**Mus musculus Pnma1, Paraneoplastic antigen Ma1 homolog [Q8C1C8]**

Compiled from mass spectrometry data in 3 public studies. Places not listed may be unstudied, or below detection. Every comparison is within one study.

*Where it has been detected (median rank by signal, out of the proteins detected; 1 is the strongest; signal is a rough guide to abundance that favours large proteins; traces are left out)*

  round spermatids	rank 2400 of 6100 (2 studies, 1800 to 3000)
  testis	rank 4500 of 8400 (1 study)

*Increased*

  sorted male germ cells from mouse testis | zygotene vs leptotene spermatocytes | quantified only in Zygotene (n=3)
  sorted male germ cells from mouse testis | early pachytene vs zygotene spermatocytes | 3.6x (n=3)